ROHU_020110 – Putative aminopeptidase NPEPL1, Labeo rohita

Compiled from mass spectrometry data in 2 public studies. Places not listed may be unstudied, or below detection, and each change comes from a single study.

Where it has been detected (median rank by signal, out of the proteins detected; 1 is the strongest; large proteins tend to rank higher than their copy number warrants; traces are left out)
* kidney (Labeo rohita with Edwardsiella tarda) [rank 200 of 660 (1 study)]
* intestine [rank 430 of 2000 (1 study)]
* kidney [rank 440 of 820 (1 study)]